**F9D12.8 (F9D12.8 protein), Arabidopsis thaliana**

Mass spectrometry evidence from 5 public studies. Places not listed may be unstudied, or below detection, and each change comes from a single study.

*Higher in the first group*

- G. diazotrophicus PAL5 volatiles (21 days) vs no volatiles [roots of Arabidopsis thaliana seedlings]: 3.8-fold (n=3)
- 72 h vs 48 h after imbibition [seeds of Arabidopsis thaliana Col-0]: 2-fold (n=3)
- imbibed (48 h) vs after-ripened seeds, monosomal fraction [seeds of Arabidopsis thaliana accession Col-0]: quantified only in Col IM mono (n=3)
- lincomycin vs untreated, in Col-0 [6-day-old Arabidopsis thaliana Col-0 seedlings]: 1.6-fold (n=3)
- lincomycin vs untreated, in gun1-102 mutant [6-day-old Arabidopsis thaliana gun1-102 mutant seedlings]: 1.6-fold (n=3)

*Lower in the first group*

- rof1 rof2 double mutant vs wild type, both at 22 °C [rof1 rof2 double mutant Arabidopsis thaliana seedlings vs wild-type Arabidopsis thaliana seedlings]: 5.1-fold (n=3)
- rof2 mutant vs wild type, both after heat acclimation at 37 °C [rof2 mutant Arabidopsis thaliana seedlings vs wild-type Arabidopsis thaliana seedlings]: 4.8-fold (n=3)
- rof1 rof2 double mutant vs wild type, both after heat acclimation at 37 °C [rof1 rof2 double mutant Arabidopsis thaliana seedlings vs wild-type Arabidopsis thaliana seedlings]: 7.9-fold (n=3)